SM 18:1;O2/20:3

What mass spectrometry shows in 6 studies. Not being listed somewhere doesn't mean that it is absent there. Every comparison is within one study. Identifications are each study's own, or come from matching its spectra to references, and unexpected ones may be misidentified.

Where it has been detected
- bone (Homo sapiens) [1 study]
- superior frontal grey matter (Homo sapiens) [1 study]
- superior frontal white matter (Homo sapiens) [1 study]
- superior parietal grey matter (Homo sapiens) [1 study]
- superior parietal white matter (Homo sapiens) [1 study]
- lung (Mus musculus) [1 study]
- spleen (Myotis lucifugus) [1 study]
- spleen (Myotis lucifugus with Pseudogymnoascus destructans) [1 study]
- white adipose tissue (Myotis lucifugus) [1 study]

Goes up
- adipose tissue of wild-caught male Mozambique tilapia from Loskop Dam | pansteatitis vs healthy, in males | 17x (n=9)